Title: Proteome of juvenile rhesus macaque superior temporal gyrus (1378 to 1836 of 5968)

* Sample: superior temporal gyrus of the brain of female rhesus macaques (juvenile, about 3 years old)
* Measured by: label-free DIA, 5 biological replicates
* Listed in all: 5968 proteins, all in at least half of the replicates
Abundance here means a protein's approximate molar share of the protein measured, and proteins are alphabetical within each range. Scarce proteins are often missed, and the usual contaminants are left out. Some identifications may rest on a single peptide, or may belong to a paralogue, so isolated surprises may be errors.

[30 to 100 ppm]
* A0A1D5Q0H4
* A0A1D5Q0R1
* A0A1D5Q0T7
* A0A1D5Q1D2
* A0A1D5Q1W7
* A0A1D5Q490
* A0A1D5Q4F5
* A0A1D5Q4G7
* A0A1D5Q552 (Uncharacterized protein)
* A0A1D5Q622
* A0A1D5Q6A8
* A0A1D5Q6M9
* A0A1D5Q6N8
* A0A1D5Q706
* A0A1D5Q826
* A0A1D5Q8V1
* A0A1D5Q9I3
* A0A1D5Q9P4
* A0A1D5QA62
* A0A1D5QAI4
* A0A1D5QAK7
* A0A1D5QDY6
* A0A1D5QE69
* A0A1D5QEE3
* A0A1D5QF29
* A0A1D5QF56
* A0A1D5QFD3
* A0A1D5QG31
* A0A1D5QGP4
* A0A1D5QH61
* A0A1D5QI27
* A0A1D5QJB5
* A0A1D5QJU7
* A0A1D5QKM8
* A0A1D5QNC7
* A0A1D5QQ30
* A0A1D5QQZ2
* A0A1D5QR26
* A0A1D5QRK1
* A0A1D5QSD3
* A0A1D5QSH8 (MICOS complex subunit MIC13)
* A0A1D5QSY6
* A0A1D5QTL0
* A0A1D5QY25
* A0A1D5QY71
* A0A1D5R1F6
* A0A1D5R2C0
* A0A1D5R3E6
* A0A1D5R4B0
* A0A1D5R6H8
* A0A1D5R7H0
* A0A1D5R848
* A0A1D5R9D0
* A0A1D5RAS1
* A0A1D5RAV0
* A0A1D5RB04
* A0A1D5RFW3
* A0A1D5RKT6
* A0A1D5RL09
* ACADVL (Very long-chain specific acyl-CoA dehydrogenase, mitochondrial)
* ACAT2 (Acetyl-CoA acetyltransferase 2)
* ACBD7 (Acyl-CoA-binding domain-containing protein 7)
* ACOT9 (Acyl-CoA thioesterase 9)
* ACSL3 (long-chain-fatty-acid--CoA ligase)
* ADAM22 (Disintegrin and metalloproteinase domain-containing protein 22 isoform 2 preproprotein)
* ADGRL1 (Adhesion G protein-coupled receptor L1)
* ADK (Adenosine kinase)
* ADSS2 (Adenylosuccinate synthetase isozyme 2)
* AGAP2 (Arf-GAP with GTPase, ANK repeat and PH domain-containing protein 2)
* AHNAK (AHNAK nucleoprotein)
* AK2 (Adenylate kinase 2, mitochondrial)
* AKAP5 (A-kinase anchoring protein 5)
* AKR7L (Aldo-keto reductase family 7, member A2 (aflatoxin aldehyde reductase))
* APEX1 (DNA repair nuclease/redox regulator APEX1)
* APP (Amyloid-beta A4 protein)
* APPL1 (DCC-interacting protein 13-alpha)
* ARHGAP44 (Rho GTPase-activating protein 44)
* ARHGEF37 (Rho guanine nucleotide exchange factor 37)
* ARL2 (ADP-ribosylation factor-like protein 2)
* ARPP19 (cAMP-regulated phosphoprotein 19)
* ARRB1 (Beta-arrestin-1)
* ATAD1 (Outer mitochondrial transmembrane helix translocase)
* ATAT1 (Chromosome 4 C6orf136 homolog)
* ATL2 (Atlastin GTPase 2)
* B5AP88 (GAT3)
* BCAS3 (BCAS3 microtubule associated cell migration factor)
* BDH1 (D-beta-hydroxybutyrate dehydrogenase, mitochondrial)
* BRSK1 (BR serine/threonine kinase 1)
* C12orf53 (PILR alpha associated neural protein)
* C14H11orf68 (Basophilic leukemia-expressed protein Bles03)
* CAB39L (Calcium binding protein 39 like)
* CACNB4 (Voltage-dependent L-type calcium channel subunit beta-4)
* CAMK4 (Calcium/calmodulin-dependent protein kinase type IV)
* CAMKK1 (calcium/calmodulin-dependent protein kinase)
* CAMKK2 (calcium/calmodulin-dependent protein kinase)
* CAND2 (Cullin-associated NEDD8-dissociated protein 2 isoform 1)
* CASK (Peripheral plasma membrane protein CASK)
* CCDC6 (Coiled-coil domain containing 6)
* CCK (Cholecystokinin)
* CCNY (Cyclin Y)
* CDIP1 (Cell death-inducing p53-target protein 1)
* CENPVL3 (Centromere protein V like 3)
* CEP170 (Centrosomal protein of 170 kDa)
* CHCHD6 (Coiled-coil-helix-coiled-coil-helix domain containing 6)
* CHMP1B (Charged multivesicular body protein 1b)
* CHMP2A (Charged multivesicular body protein 2A)
* CIT (Citron Rho-interacting kinase)
* CLIP2 (CAP-Gly domain containing linker protein 2)
* CLSTN1 (Beta-catenin-interacting protein 1)
* CMTM5 (CKLF like MARVEL transmembrane domain containing 5)
* CNTNAP1 (Contactin associated protein 1)
* COA6 (Cytochrome c oxidase assembly factor 6 homolog)
* COL1A2 (Collagen alpha-2(I) chain)
* COL4A2 (Collagen type IV alpha 2 chain)
* COMT (Catechol O-methyltransferase)
* COPA (Coatomer subunit alpha)
* COPS2 (COP9 signalosome complex subunit 2)
* COPS6 (COP9 signalosome complex subunit 6)
* COPS7A (COP9 signalosome complex subunit 7a)
* COPS8 (COP9 signalosome complex subunit 8)
* COQ3 (Ubiquinone biosynthesis O-methyltransferase, mitochondrial)
* CORO1C (Coronin)
* CORO2B (Coronin)
* COX1 (Cytochrome c oxidase subunit 1)
* COX3 (Cytochrome c oxidase subunit 3)
* COX8A (Cytochrome c oxidase subunit 8)
* CPNE5 (Copine-5)
* CRKL (Crk-like protein)
* CRTC1 (CREB-regulated transcription coactivator 1 isoform 1)
* CSDE1 (Cold shock domain-containing protein E1)
* CTNND2 (Catenin delta-2)
* CUL3 (Cullin-3)
* CXADR (CXADR Ig-like cell adhesion molecule)
* CYLD (Ubiquitin carboxyl-terminal hydrolase CYLD)
* CYRIA (CYFIP related Rac1 interactor A)
* CZIB (CXXC motif containing zinc binding protein)
* D2HGDH (D-2-hydroxyglutarate dehydrogenase, mitochondrial)
* DAZAP1 (Cold-inducible RNA-binding protein)
* DCTN4 (Dynactin subunit 4)
* DDOST (Dolichyl-diphosphooligosaccharide--protein glycosyltransferase 48 kDa subunit)
* DHRS11 (Dehydrogenase/reductase SDR family member 11)
* DNAJA1 (DnaJ homolog subfamily A member 1)
* DNAJB1 (DnaJ heat shock protein family (Hsp40) member B1)
* DNAJB4 (DnaJ heat shock protein family (Hsp40) member B4)
* DNPEP (Aspartyl aminopeptidase)
* DPP10 (Dipeptidyl peptidase like 10)
* DTNA (Dystrobrevin)
* EDF1 (Endothelial differentiation-related factor 1)
* EGK_01038 (CTLH domain-containing protein)
* EGK_02056 (Saccharopine dehydrogenase-like oxidoreductase)
* EGK_02589 (Ig-like domain-containing protein)
* EGK_04303 (CAP-Gly domain-containing protein)
* EGK_05023 (EARP and GARP complex-interacting protein 1)
* EGK_06529 (Tripeptidyl-peptidase 1)
* EGK_06846 (Glutamate receptor)
* EGK_06964 (Probable ATP-dependent RNA helicase DDX6)
* EGK_09570 (Rho-associated protein kinase 1)
* EGK_10578 (Delta(3,5)-Delta(2,4)-dienoyl-CoA isomerase, mitochondrial)
* EGK_10696 (IRG-type G domain-containing protein)
* EGK_12823 (Ubiquinone biosynthesis protein)
* EGK_12965 (AP-1 complex subunit gamma)
* EGK_13792 (Late secretory pathway protein AVL9-like protein)
* EGK_13980 (Piccolo presynaptic cytomatrix protein)
* EGK_14006 (Armadillo repeat-containing protein 10)
* EGK_14008 (Mitochondrial-processing peptidase subunit beta)
* EGK_15610 (Adhesion G protein-coupled receptor A3)
* EGK_18323 (Enhancer of rudimentary homolog)
* EGK_18575 (Eukaryotic translation initiation factor 5)
* EGK_19347 (Transformation-related gene 16 protein)
* EGK_19771 (DUF4605 domain-containing protein)
* EI24 (EI24 autophagy associated transmembrane protein)
* EIF5A (Eukaryotic translation initiation factor 5A)
* ELFN2 (Extracellular leucine rich repeat and fibronectin type III domain containing 2)
* ENOPH1 (Enolase-phosphatase E1)
* EPM2AIP1 (EPM2A interacting protein 1)
* EPRS (Bifunctional glutamate/proline--tRNA ligase)
* ERI3 (ERI1 exoribonuclease 3)
* ERO1B (Endoplasmic reticulum oxidoreductase 1 beta)
* ESYT1 (Extended synaptotagmin-1)
* ETFDH (Electron transfer flavoprotein-ubiquinone oxidoreductase)
* EXOC4 (Exocyst complex component Sec8)
* F6PTJ8
* F6QAL8
* F6QDA6
* F6R5H2
* F6RSH7
* F6RW81
* F6S2N2
* F6STY8
* F6TG20
* F6W4A3
* F6WLR7
* F6XFK1
* F6XLN8
* F6YH87
* F6ZD52
* F7ADC4
* F7CSP8
* F7FM98
* F7FZR5
* F7GBC7
* F7GF27
* F7GSN5
* F7H2K5
* F7H4L0
* F7H6A2
* F7H802
* F7HGE0
* F7HKB2
* F7HLH9
* F7HMJ1
* F7HQL2
* F7HSK3
* FAM162A (Protein FAM162A)
* FAM82A2 (Regulator of microtubule dynamics protein 3)
* FDPS (Farnesyl pyrophosphate synthase)
* FGB (Fibrinogen beta chain)
* FHIP2B (FHF complex subunit HOOK interacting protein 2B)
* FMR1 (Fragile X messenger ribonucleoprotein 1)
* FN3K (protein-ribulosamine 3-kinase)
* GAD1 (Glutamate decarboxylase 1)
* GAS7 (Growth arrest-specific protein 7)
* GDAP1L1 (Ganglioside induced differentiation associated protein 1 like 1)
* GGT7 (Glutathione hydrolase)
* GLRX3 (Glutaredoxin-3)
* GMPPB (Mannose-1-phosphate guanylyltransferase catalytic subunit beta)
* GMPS (GMP synthase [glutamine-hydrolyzing])
* GNAI3 (G protein subunit alpha i3)
* GNB4 (G protein subunit beta 4)
* GNG10 (G protein subunit gamma 10)
* GPC1 (Glypican-1)
* GPS1 (COP9 signalosome complex subunit 1)
* GPX1 (Glutathione peroxidase)
* GRHPR (Glyoxylate reductase/hydroxypyruvate reductase)
* GRIA1 (Glutamate receptor)
* GRIA3 (Glutamate receptor)
* GRIN2B (Glutamate receptor)
* GSPT1 (G1 to S phase transition 1)
* GSTK1 (Glutathione S-transferase kappa)
* GUCY1A2 (Guanylate cyclase soluble subunit alpha-2)
* H9FN79
* H9FUK7
* H9G2J7
* HARS2 (histidine--tRNA ligase)
* HCN1 (Hyperpolarization activated cyclic nucleotide gated potassium channel 1)
* HIBADH (3-hydroxyisobutyrate dehydrogenase)
* HIBCH (3-hydroxyisobutyryl-CoA hydrolase)
* HINT3 (Adenosine 5'-monophosphoramidase HINT3)
* HSBP1 (Heat shock factor-binding protein 1)
* HSD17B4 (Peroxisomal multifunctional enzyme type 2)
* HSDL2 (Hydroxysteroid dehydrogenase-like protein 2)
* HSPA2 (Heat shock-related 70 kDa protein 2)
* HTRA2 (Serine protease HTRA2, mitochondrial)
* HTT (Huntingtin)
* HYCC2 (Hyccin PI4KA lipid kinase complex subunit 2)
* I0FWJ5
* IARS (Isoleucine--tRNA ligase, cytoplasmic)
* IPO7 (Importin 7)
* ITPA (Inosine triphosphate pyrophosphatase)
* ITSN1 (Intersectin-1)
* JAM3 (Junctional adhesion molecule C)
* JPT1 (Jupiter microtubule associated homolog 1)
* KALRN (Kalirin)
* KIAA0513 (KIAA0513)
* KIAA1549L (KIAA1549 like)
* KIF1A (plus-end-directed kinesin ATPase)
* KLC2 (Kinesin light chain)
* KPNA6 (Importin subunit alpha)
* LAMB2 (Laminin subunit beta-2)
* LHPP (Phospholysine phosphohistidine inorganic pyrophosphate phosphatase)
* LMAN2 (Lectin, mannose binding 2)
* LOC100430319 (Alpha-2-macroglobulin)
* LOC705696 (Eukaryotic translation initiation factor 3 subunit C)
* LOC717595 (Metaxin-1)
* LOC719242 (Large ribosomal subunit protein eL20)
* LRP1 (Prolow-density lipoprotein receptor-related protein 1)
* LRRC59 (Leucine-rich repeat-containing protein 59)
* LSM12 (LSM12 homolog)
* LSM7 (U6 snRNA-associated Sm-like protein LSm7)
* MACC1 (Metastasis-associated in colon cancer protein 1)
* MACF1 (Microtubule actin crosslinking factor 1)
* MACROD1 (MACRO domain-containing protein 1)
* MACROD2 (Mono-ADP ribosylhydrolase 2)
* MADD (MAP kinase-activating death domain protein)
* MAP2K4 (Dual specificity mitogen-activated protein kinase kinase 4)
* MAP7D1 (MAP7 domain-containing protein 1)
* MARS1 (Methionine--tRNA ligase, cytoplasmic)
* MED13 (Mediator of RNA polymerase II transcription subunit 13)
* MFF (Mitochondrial fission factor)
* MFSD4A (Major facilitator superfamily domain-containing protein 4A)
* MINK1 (non-specific serine/threonine protein kinase)
* MLF2 (Myeloid leukemia factor 2)
* MPC1 (Mitochondrial pyruvate carrier)
* MRAS (Muscle RAS onco homolog)
* MRRF (Ribosome-recycling factor, mitochondrial)
* MSN (Moesin)
* MTCH1 (Mitochondrial carrier homolog 1)
* MTCL3 (MTCL family member 3)
* MTMR9 (Myotubularin-related protein 9)
* MTURN (Maturin)
* MTUS2 (Microtubule associated scaffold protein 2)
* MUT (Methylmalonyl-CoA mutase, mitochondrial)
* MYL6B (Myosin light chain 6B)
* MYLK (Myosin light chain kinase, smooth muscle)
* NAGK (N-acetyl-D-glucosamine kinase)
* NAT14 (Probable N-acetyltransferase 14)
* NAXD (ATP-dependent (S)-NAD(P)H-hydrate dehydratase)
* NCK2 (Cytoplasmic protein)
* NDUFAF3 (NADH dehydrogenase [ubiquinone] 1 alpha subcomplex assembly factor 3)
* NEBL (LIM and SH3 domain protein 1)
* NECAB2 (N-terminal EF-hand calcium-binding protein 2)
* NEDD4L (E3 ubiquitin-protein ligase NEDD4-like)
* NIT1 (Deaminated glutathione amidase)
* NIT2 (Omega-amidase NIT2)
* NLGN3 (Neuroligin 3)
* NME3 (Nucleoside diphosphate kinase)
* NMRAL1 (NmrA-like family domain-containing protein 1)
* NPTXR (Neuronal pentraxin receptor)
* NRAS (small monomeric GTPase)
* NRF1 (Nuclear respiratory factor 1)
* NRN1 (Neuritin 1)
* NRXN3 (Neurexin-3)
* NT5DC3 (5'-nucleotidase domain containing 3)
* OPA3 (Optic atrophy 3 protein isoform b)
* OPLAH (5-oxoprolinase)
* OVGP1 (Methylosome protein WDR77)
* PAIP1 (Polyadenylate-binding protein-interacting protein 1)
* PAM (Peptidylglycine alpha-amidating monooxygenase)
* PCYT2 (ethanolamine-phosphate cytidylyltransferase)
* PDAP1 (PDGFA associated protein 1)
* PDCD10 (Programmed cell death 10)
* PDCD5 (Programmed cell death protein 5)
* PDE1A (Phosphodiesterase)
* PDE1B (Phosphodiesterase)
* PDK3 (Protein-serine/threonine kinase)
* PFDN2 (Prefoldin subunit 2)
* PFDN5 (Prefoldin subunit 5)
* PFKL (ATP-dependent 6-phosphofructokinase)
* PHACTR1 (Phosphatase and actin regulator)
* PI4KA (Phosphatidylinositol 4-kinase alpha)
* PKP4 (Plakophilin-4 isoform a)
* PLAA (Phospholipase A-2-activating protein)
* PLS3 (Plastin-3)
* PLXNA1 (Plexin-A1)
* PMPCA (Mitochondrial-processing peptidase subunit alpha)
* PNPO (Pyridoxine-5'-phosphate oxidase)
* POR (NADPH--cytochrome P450 reductase)
* PPIF (Peptidyl-prolyl cis-trans isomerase)
* PPP1R9B (Protein phosphatase 1 regulatory subunit 9B)
* PPP6C (Serine/threonine-protein phosphatase)
* PPT1 (Palmitoyl-protein thioesterase 1)
* PRKRA (Interferon-inducible double-stranded RNA-dependent protein kinase activator A)
* PRMT5 (Protein arginine N-methyltransferase 5)
* PRPS1 (Ribose-phosphate pyrophosphokinase 1)
* PRPSAP2 (Phosphoribosyl pyrophosphate synthase-associated protein 2)
* PSMB5 (Proteasome subunit beta)
* PSMC6 (26S proteasome regulatory subunit 10B)
* PSMD1 (26S proteasome non-ATPase regulatory subunit 1)
* PSMD11 (26S proteasome non-ATPase regulatory subunit 11)
* PSMD13 (26S proteasome non-ATPase regulatory subunit 13)
* PSMD14 (26S proteasome non-ATPase regulatory subunit 14)
* PSMD3 (26S proteasome non-ATPase regulatory subunit 3)
* PSMD7 (26S proteasome non-ATPase regulatory subunit 7)
* PSMD8 (26S proteasome non-ATPase regulatory subunit 8)
* PTGES2 (Prostaglandin E synthase 2)
* PTGR2 (Prostaglandin reductase 2)
* PTK2B (Protein-tyrosine kinase 2-beta)
* PTPN9 (Tyrosine-protein phosphatase non-receptor type 9)
* RAB21 (Ras-related protein Rab-21)
* RAB22A (RAB22A, member RAS onco family)
* RAB8A (small monomeric GTPase)
* RAB8B (small monomeric GTPase)
* RAP1GAP2 (RAP1 GTPase activating protein 2)
* RBBP9 (Serine hydrolase RBBP9)
* RBM22 (Pre-mRNA-splicing factor RBM22)
* RCN1 (Reticulocalbin-1)
* RGS6 (Regulator of G protein signaling 6)
* RIMS1 (Regulating synaptic membrane exocytosis 1)
* RPL3 (60S ribosomal protein L3)
* RPL30 (Large ribosomal subunit protein eL30)
* RPL38 (Large ribosomal subunit protein eL38)
* RPL4 (Large ribosomal subunit protein uL4)
* RPL7A (60S ribosomal protein L7a)
* RPS11 (Small ribosomal subunit protein uS17)
* RTN4RL2 (Reticulon-4 receptor-like 2)
* RUVBL2 (RuvB-like helicase)
* S100B (Protein S100)
* SAFB (Scaffold attachment factor B1 isoform 3)
* SAT2 (Spermidine/spermine N1-acetyltransferase family member 2)
* SBF1 (SET binding factor 1)
* SCO1 (Protein SCO1 homolog, mitochondrial)
* SCP2 (Sterol carrier protein 2)
* SDR39U1 (Short chain dehydrogenase/reductase family 39U member 1)
* SEC22B (Vesicle-trafficking protein SEC22b)
* SEC23A (Protein transport protein SEC23)
* SEC24C (SEC24 homolog C, COPII coat complex component)
* SEC31A (Protein transport protein Sec31A)
* SGTA (Small glutamine-rich tetratricopeptide repeat-containing protein alpha)
* SHANK2 (SH3 and multiple ankyrin repeat domains 2)
* SLC25A27 (Mitochondrial uncoupling protein 4)
* SLC25A46 (Mitochondrial outer membrane protein SLC25A46)
* SLC27A4 (Arachidonate--CoA ligase)
* SLC39A3 (DIRAS family GTPase 1)
* SLC6A8 (Transporter)
* SMAP1 (Succinate dehydrogenase complex assembly factor 4)
* SNAP29 (Synaptosomal-associated protein 29)
* SNX27 (Sorting nexin-27)
* SORBS1 (Sorbin and SH3 domain containing 1)
* SORBS2 (Sorbin and SH3 domain containing 2)
* SRP9 (Signal recognition particle 9 kDa protein)
* STAM (Signal transducing adapter molecule 1)
* STK32C (non-specific serine/threonine protein kinase)
* STK39 (non-specific serine/threonine protein kinase)
* STUB1 (E3 ubiquitin-protein ligase CHIP)
* STXBP5 (Syntaxin-binding protein 5)
* STXBP5L (Syntaxin-binding protein 5-like)
* SUB1 (Activated RNA polymerase II transcriptional coactivator p15)
* SV2C (Synaptic vesicle glycoprotein 2C)
* SYPL1 (Synaptophysin like 1)
* SYT12 (Synaptotagmin-12)
* TARDBP (TAR DNA-binding protein 43)
* TBCD (Tubulin-specific chaperone D)
* TECR (Very-long-chain enoyl-CoA reductase)
* TIMM10 (Mitochondrial import inner membrane translocase subunit)
* TMED10 (Transmembrane emp24 domain-containing protein 10)
* TMEM11 (Transmembrane protein 11)
* TMOD1 (Tropomodulin-1)
* TMX4 (Thioredoxin related transmembrane protein 4)
* TNRC18 (Trinucleotide repeat containing 18)
* TOMM40 (Mitochondrial import receptor subunit TOM40 homolog)
* TP73 (Tumor protein p73)
* TPD52 (Tumor protein D52)
* TRIM17 (E3 ubiquitin-protein ligase TRIM17)
* TRIM72 (RNA-binding protein FUS)
* TSFM (Elongation factor Ts, mitochondrial)
* TSN (Translin)
* TWF2 (Twinfilin actin binding protein 2)
* TXNRD2 (thioredoxin-disulfide reductase (NADPH))
* U2SURP (U2 snRNP-associated SURP motif-containing protein)
* UBE2D4 (E2 ubiquitin-conjugating enzyme)
* UBE2I (Ubiquitin conjugating enzyme E2 I)
* UBE2O ((E3-independent) E2 ubiquitin-conjugating enzyme)
* UBQLN1 (Ubiquilin 1)
* UFC1 (Ubiquitin-fold modifier-conjugating enzyme 1)
* UNC13A (Unc-13 homolog A)
* UPF1 (Regulator of nonsense transcripts 1)
* USO1 (General vesicular transport factor p115)
* USP14 (Ubiquitin carboxyl-terminal hydrolase)
* USP7 (Ubiquitin carboxyl-terminal hydrolase 7)
* USP9X (ubiquitinyl hydrolase 1)
* VARS1 (Valine--tRNA ligase)
* VBP1 (Prefoldin subunit 3)
* VCL (Vinculin)
* WARS1 (Solute carrier family 25 member 47)
* WASF3 (Wiskott-Aldrich syndrome protein family member)
* WDR13 (WD repeat-containing protein 13)
* XPO1 (Exportin-1)
* XPO7 (Exportin-7)
* YARS1 (Tyrosine--tRNA ligase)